XP_020940888.1 (protein kinase C and casein kinase substrate in neurons protein 3), Sus scrofa

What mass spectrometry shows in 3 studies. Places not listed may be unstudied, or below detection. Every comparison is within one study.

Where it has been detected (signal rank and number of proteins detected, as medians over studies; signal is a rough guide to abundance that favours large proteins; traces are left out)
skeletal muscle (thigh)	#270 of 1700 (1 study)
skeletal muscle (upper arm)	#280 of 1600 (1 study)
skeletal muscle	#350 of 1800 (2 studies, 330 to 370)
triceps brachii muscle	#340 of 950 (1 study)
biceps femoris muscle	#400 of 910 (1 study)
heart	#560 of 1300 (2 studies, 440 to 680)

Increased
satellite cells isolated from skeletal muscle of 3-day-old pigs and expanded in culture | differentiated vs proliferating, DMD | 1.7× (n=4)
skeletal muscle of domestic pigs | DMD exon 52 deletion vs wild type, 4 months old | 3.4× (n=4)